## Drosophila melanogaster Ctf4, Chromosome transmission fidelity 4

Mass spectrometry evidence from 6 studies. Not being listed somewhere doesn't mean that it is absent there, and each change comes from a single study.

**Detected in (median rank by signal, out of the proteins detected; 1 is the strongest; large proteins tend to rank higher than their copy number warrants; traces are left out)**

  S2R+ cells; #580 of 4200 (1 study)
  embryo; #1100 of 1600 (1 study)
  prepupa; #3600 of 6900 (1 study)
  larva; #3400 of 5000 (1 study)

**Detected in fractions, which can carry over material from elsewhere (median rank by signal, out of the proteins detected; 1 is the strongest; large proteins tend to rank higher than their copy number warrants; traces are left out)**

  embryo, nucleus; #870 of 3600 (1 study)
  S2 cells, lipid droplets; #1200 of 4100 (1 study)

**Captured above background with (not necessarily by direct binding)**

  NTAP-Ph pull-down vs mock pull-down [anti-protein A pull-downs from cryo-milled Drosophila melanogaster embryos]: 2.3-fold (n=3)